**DDAH1 – Dimethylarginine dimethylaminohydrolase 1 in Chlorocebus sabaeus [A0A0D9S6V3]**

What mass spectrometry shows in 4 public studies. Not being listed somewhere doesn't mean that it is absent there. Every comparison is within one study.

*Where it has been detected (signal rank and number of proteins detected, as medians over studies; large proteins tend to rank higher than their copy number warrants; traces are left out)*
* Vero E6 cells (Chlorocebus sabaeus with Severe acute respiratory syndrome coronavirus 2) | #1100 of 4400 (3 studies, 1100 to 2200)
* Vero E6 cells | #1600 of 5100 (2 studies, 1300 to 1800)
* COS-7 cells | #2500 of 7900 (1 study)